**ykgG (Uncharacterized protein YkgG) in Escherichia coli**

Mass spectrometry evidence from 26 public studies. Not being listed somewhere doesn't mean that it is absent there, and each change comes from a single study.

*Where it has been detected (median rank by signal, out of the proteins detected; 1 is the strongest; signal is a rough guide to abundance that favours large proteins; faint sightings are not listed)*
* cultured cells	#1000 of 2000 (20 studies, middle half 710 to 1100)
* cultured cells (Escherichia coli with Escherichia phage hildybeyeler)	#1200 of 2400 (1 study)
* cultured cells (Escherichia coli with Escherichia virus T7)	#1800 of 2700 (1 study)

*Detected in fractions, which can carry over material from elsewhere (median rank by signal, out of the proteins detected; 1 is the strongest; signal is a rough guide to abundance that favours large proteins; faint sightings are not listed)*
* cultured cells, 30S ribosomal particles	#220 of 1000 (1 study)

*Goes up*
* Escherichia coli MG1655 cells grown in LB | dnaKJ deletion vs wild type | 1.7x (n=2)
* Escherichia coli W3110 Δrha cells carrying a rhamnose-inducible expression vector, grown in LB | periplasmic hGH production (Hbp signal peptide) vs empty vector | 1.9x (n=3)
* Escherichia coli W3110 Δrha cells carrying a rhamnose-inducible expression vector, grown in LB | periplasmic hGH production (OmpA signal peptide) vs empty vector | 1.9x (n=3)
* Escherichia coli W3110 Δrha cells carrying a rhamnose-inducible expression vector, grown in LB | periplasmic hGH production (PhoA signal peptide) vs empty vector | 2x (n=3)
* uropathogenic Escherichia coli CFT073 cells grown in MOPS glucose minimal medium | fur ryhB double deletion vs wild type, anaerobic growth | 3.8x (n=3)
* Escherichia coli K-12 MG1655 cultures | lon E240K suppressor vs rnpA49 parent, both at 40 C | 1.6x (n=2)
* Escherichia coli BW25113 cells grown anaerobically in LB with nitrate | tusA deletion vs wild type | 4.3x (n=3)
* Escherichia coli BW25113 cells grown anaerobically in LB with nitrate | mnmA deletion vs wild type | 1.5x (n=3)

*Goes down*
* Escherichia coli BW25113 cultures | CP4-57 prophage deletion vs wild type, mid-log in LB | 2.1x (n=3)
* Escherichia coli BW25113 cultures | ssrA deletion vs wild type, mid-log in LB | 1.6x (n=3)
* Escherichia coli BW25113 cultures carrying the pMW118 vector | CP4-57 prophage deletion vs wild type, both with pMW118 vector | 2.7x (n=3)
* Escherichia coli MG1655 cultures | CP4-57 prophage deletion vs wild type, mid-log in LB | 1.8x (n=3)
* Escherichia coli K-12 cells growing in LB | 90 min outgrowth vs stationary phase (0 min) | 1.9x (n=2)
* Escherichia coli ATCC 25922 grown to early stationary phase in Mueller-Hinton broth | nitroxoline-resistant mutant M10 vs wild type | 1.8x (n=4)
* Escherichia coli BW25113 cells grown anaerobically in LB with nitrate | 2,2'-dipyridyl (iron chelation) vs no chelator, in tusA deletion | 6.1x (n=3)
* Escherichia coli K-12 MG1655 cells in late stationary phase LB culture | tsp deletion vs wild type | 2x (n=3)

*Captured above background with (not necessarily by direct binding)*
* soluble lysate of Escherichia coli on Ni-NTA columns | Resc4 pull-down vs column without bait | 4.6x (n=2)